Title: Msh5 MutS protein homolog 5, Mus musculus

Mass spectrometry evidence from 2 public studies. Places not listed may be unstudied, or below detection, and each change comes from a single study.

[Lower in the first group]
- DSS colitis day 10 vs healthy [decellularized extracellular matrix of colon from mice]: 6.4x (n=5)
- DSS colitis day 38 vs healthy [decellularized extracellular matrix of colon from mice]: 4.4x (n=5)
- DSS colitis day 80 vs healthy [decellularized extracellular matrix of colon from mice]: 16x (n=5)
- early diplotene vs late pachytene spermatocytes [sorted male germ cells from mouse testis]: quantified only in Late pachytene (n=3)